== ITGB1BP2 (Integrin beta-1-binding protein 2) in Homo sapiens ==

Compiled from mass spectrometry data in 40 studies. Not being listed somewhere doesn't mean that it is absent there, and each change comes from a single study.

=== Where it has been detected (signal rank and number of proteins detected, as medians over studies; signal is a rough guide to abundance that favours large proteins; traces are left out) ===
• left atrium	rank 1400 of 5300 (1 study)
• left ventricle myocardium	rank 1100 of 2700 (1 study)
• right ventricle myocardium	rank 1200 of 2600 (1 study)
• heart left ventricle	rank 2000 of 6800 (2 studies, 1900 to 2000)
• left ventricle	rank 1800 of 5000 (5 studies, 1400 to 2200)
• right atrium	rank 1800 of 5200 (2 studies, 1600 to 2000)
• myocardium	rank 2000 of 6000 (1 study)
• right atrial appendage	rank 1700 of 3900 (1 study)
• iPSC-derived cardiomyocytes	rank 1600 of 3300 (5 studies, 1000 to 1700)
• blood platelets	rank 1800 of 4100 (1 study)
• skeletal muscle	rank 1700 of 3200 (7 studies, 1000 to 2900)
• heart	rank 2000 of 4200 (3 studies, 1600 to 2100)
• soleus muscle	rank 2400 of 4700 (2 studies, 1400 to 3400)
• cardiac organoids	rank 2600 of 5200 (2 studies, 2300 to 2900)
• interventricular septum	rank 2900 of 5400 (1 study)
• iPSC-derived cardiac cells	rank 3900 of 6800 (1 study)
• HFFF-TERT fibroblasts (Homo sapiens with Vaccinia virus)	rank 4100 of 7200 (1 study)
• HFFF-TERT fibroblasts	rank 4100 of 7000 (1 study)

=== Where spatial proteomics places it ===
• cytosol	iPSC-CMs

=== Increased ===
• engineered cardiac microtissues from human embryonic stem cell-derived cardiomyocytes and fibroblasts | hESC-macrophage engraftment vs no macrophages, day 14 | 1.7x (n=9)
• human iPSC-derived cardiomyocytes | day 60 vs day 5 of maturation, wild type | 38x (n=3)
• human iPSC-derived cardiomyocytes | day 60 vs day 5 of maturation, cTnC D65A mutant | 78x (n=3)
• human K562 cells with SNORD98 gene inactivated | PMA vs untreated, in SNORD98-inactivated cells | quantified only in SNORD98 KO PMA (n=4)
• human K562 cells with SNORD91A gene inactivated | PMA vs untreated, in SNORD91A-inactivated cells | quantified only in SNORD91A KO PMA (n=4)
• immortalized human KM155C25 skeletal muscle satellite cells | differentiation day 2 (48 h) vs proliferating myoblasts (day -1) | 2.1x (n=3)
• immortalized human KM155C25 skeletal muscle satellite cells | differentiation day 3 (72 h) vs proliferating myoblasts (day -1) | 4.1x (n=3)
• immortalized human KM155C25 skeletal muscle satellite cells | differentiation day 4 (96 h) vs proliferating myoblasts (day -1) | 4.7x (n=3)
• primary human myotubes differentiated in culture from skeletal muscle myoblasts in serum-free medium | IGF1 supplementation vs none, day 3 of differentiation | 8.8x (n=4)
• primary human myotubes differentiated in culture from skeletal muscle myoblasts in serum-free medium | IGF1 supplementation vs none, day 5 of differentiation | 2.6x (n=4)
• primary human myotubes differentiated in culture from skeletal muscle myoblasts in serum-free medium | IGF1 supplementation vs none, day 9 of differentiation | 1.5x (n=4)
• primary human myotubes differentiated in culture from skeletal muscle myoblasts in serum-free medium | IGF1 supplementation vs none, day 10 of differentiation | 2x (n=4); this study has 2 more such comparisons

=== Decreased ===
• left ventricular myocardium of human hearts | HFrEF with right ventricular dysfunction vs non-failing donor hearts | 1.8x (n=10)